Title: Serine carboxypeptidase-like 45 (SCPL45) in Arabidopsis thaliana

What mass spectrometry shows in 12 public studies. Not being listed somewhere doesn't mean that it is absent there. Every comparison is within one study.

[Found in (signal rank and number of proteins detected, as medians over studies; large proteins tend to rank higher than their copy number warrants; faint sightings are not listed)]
  cell suspension culture [#960 of 4800 (1 study)]
  cultured cells [#2400 of 5100 (2 studies)]
  root [#3100 of 6600 (5 studies, 2800 to 4400)]
  seed [#4100 of 7800 (1 study)]
  whole plant [#6200 of 10000 (1 study)]

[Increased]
  phosphate vs phosphate-starved, in Arabidopsis thaliana suspension cell cultures: 1.5× (n=4)
  phosphate vs phosphite, in Arabidopsis thaliana suspension cell cultures: 3.4× (n=4)
  pNHP1 line vs wild type, in leaves of 28-day-old Arabidopsis thaliana plants: 5.7× (n=3)
  pNHP2 line vs wild type, in leaves of 28-day-old Arabidopsis thaliana plants: 6.1× (n=3)

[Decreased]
  phosphite vs phosphate-starved, in Arabidopsis thaliana suspension cell cultures: 2.2× (n=4)

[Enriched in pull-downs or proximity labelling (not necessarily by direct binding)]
  AtGRP7 RNA bait pull-down vs empty beads, in AtGRP7 RNA-bait pull-downs from nuclear protein extract of Arabidopsis thaliana seedlings vs empty-bead pull-downs from nuclear protein extract of Arabidopsis thaliana seedlings: 5.5× (n=4)